**Prefoldin subunit 2 (NCU09249) in Neurospora crassa**

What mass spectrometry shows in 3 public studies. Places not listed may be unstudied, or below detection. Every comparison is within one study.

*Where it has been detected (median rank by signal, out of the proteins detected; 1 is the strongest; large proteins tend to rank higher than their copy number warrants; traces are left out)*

  conidia; rank 1500 of 3600 (1 study)
  mycelium; rank 1600 of 3600 (1 study)
  cultured cells; rank 1600 of 3200 (2 studies, 1100 to 2100)